**Caenorhabditis elegans UDP-GlucuronosylTransferase (ugt-19) [Q9TYY5]**

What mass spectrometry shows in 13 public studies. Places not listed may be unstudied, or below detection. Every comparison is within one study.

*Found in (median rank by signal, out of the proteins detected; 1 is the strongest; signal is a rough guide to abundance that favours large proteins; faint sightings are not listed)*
  intestine — rank 1000 of 1800 (1 study)
  young adult — rank 2000 of 5200 (2 studies, 1900 to 2000)
  whole organism — rank 2500 of 4500 (3 studies, 1300 to 3200)
  whole animal — rank 2800 of 5500 (2 studies, 2300 to 3400)
  whole body — rank 3000 of 5100 (3 studies, 2700 to 3500)

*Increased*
  cisplatin (300 ug/ml, 6 h) vs untreated [1-day-old adult Caenorhabditis elegans wild-type worms]: 1.3-fold (n=4)

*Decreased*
  UV-B (60 mJ/cm2, 6 h) vs mock treatment [whole L1 larvae of Caenorhabditis elegans (wild type N2)]: 2.2-fold (n=5)
  UV-B (60 mJ/cm2, 6 h) vs mock treatment [whole L1 larvae of Caenorhabditis elegans lin-52(n771) mutants]: 2.5-fold (n=5)
  day 6 vs day 0, wild type [insoluble protein aggregates from Caenorhabditis elegans]: 1.7-fold (n=3)
  ncl-1 RNAi vs control RNAi at adult day 2 [whole adult Caenorhabditis elegans worms fed E. coli HT115]: 1.5-fold (n=5)

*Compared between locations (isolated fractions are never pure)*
  gonad vs intestine, tissue pooled from five worms [Caenorhabditis elegans]: quantified only in intestine, 5 worms (n=4)